Mus musculus Ras and Rab interactor-like protein (Rinl)

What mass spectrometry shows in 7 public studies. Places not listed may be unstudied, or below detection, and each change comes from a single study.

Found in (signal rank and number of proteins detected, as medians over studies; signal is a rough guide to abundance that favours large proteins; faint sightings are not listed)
- naive CD4+ T cells; #2500 of 4500 (1 study)
- γδT17 cells; #3000 of 6100 (1 study)
- Th2 cells; #4600 of 7200 (1 study)
- cytotoxic T cells; #4500 of 6600 (1 study)

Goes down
- CD3/CD28 activation for 24 h vs non-stimulated, empty vector, in primary CD4+ T cells from mice transduced with an empty vector: 1.6-fold (n=4)
- CD3/CD28 stimulation for 48 h vs not stimulated, Foxk1 knockout, in CD8+ T cells from wild-type mice: 1.6-fold (n=4)
- Slc6a6 (TauT) knockout vs wild type, in Lin-negative leukemia stem cells sorted from spleens of leukemic mice: 1.8-fold (n=5)